# Cricetulus griseus Glycyl-tRNA synthetase (I79_010870)

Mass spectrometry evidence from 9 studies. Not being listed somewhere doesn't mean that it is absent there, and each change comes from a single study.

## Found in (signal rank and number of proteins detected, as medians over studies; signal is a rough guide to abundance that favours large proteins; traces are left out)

- CHO-K1 cells; rank 300 of 3000 (5 studies, 99 to 350)
- V79 cells; rank 320 of 2200 (1 study)
- CHO-K1GS cells; rank 640 of 4700 (1 study)
- CHO cells; rank 700 of 1100 (1 study)

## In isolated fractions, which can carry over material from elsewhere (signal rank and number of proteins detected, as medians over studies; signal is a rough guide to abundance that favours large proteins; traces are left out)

- CHO cells, culture medium; rank 210 of 1400 (1 study)
- CHO cells, subcellular fractions pooled; rank 510 of 4600 (1 study)

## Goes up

- CHO-K1 cells from 2 L bioreactor fed-batch cultivations | day 7 vs day 3 of fed-batch cultivation | 1.8-fold (n=3)